## At1g03120 (Late embryogenesis abundant protein 3) in Arabidopsis thaliana

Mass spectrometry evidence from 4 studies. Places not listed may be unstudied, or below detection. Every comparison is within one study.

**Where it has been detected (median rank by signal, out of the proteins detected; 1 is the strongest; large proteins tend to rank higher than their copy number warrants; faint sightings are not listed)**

dry seed [rank 990 of 2800 (1 study)]
seed [rank 2200 of 7800 (1 study)]

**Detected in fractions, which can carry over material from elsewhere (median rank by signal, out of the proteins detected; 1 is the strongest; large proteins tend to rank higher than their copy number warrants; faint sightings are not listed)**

seed, monosomes [rank 1100 of 5900 (1 study)]

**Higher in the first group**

seeds of Arabidopsis thaliana accession Cvi-0 | imbibed (48 h) vs after-ripened seeds, monosomal fraction | 2.5× (n=3)
Arabidopsis thaliana Col-0 plants | nitrogen starvation vs control with nitrogen | 1.6× (n=4)
Arabidopsis thaliana plants | nitrogen starvation vs control with nitrogen, in atg5 knockout | 1.8× (n=4)